== Proteasome subunit alpha 2 (psmA2), Haloferax volcanii ==

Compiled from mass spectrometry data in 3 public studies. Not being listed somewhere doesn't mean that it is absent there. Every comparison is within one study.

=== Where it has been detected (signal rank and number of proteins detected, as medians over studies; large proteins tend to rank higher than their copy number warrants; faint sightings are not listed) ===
• cultured cells	no. 340 of 2100 (2 studies, 200 to 480)

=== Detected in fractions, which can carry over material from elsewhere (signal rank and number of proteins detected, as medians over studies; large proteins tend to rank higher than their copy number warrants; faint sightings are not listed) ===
• cultured cells, soluble fraction	no. 330 of 2200 (1 study)
• cultured cells, membranes	no. 590 of 2200 (1 study)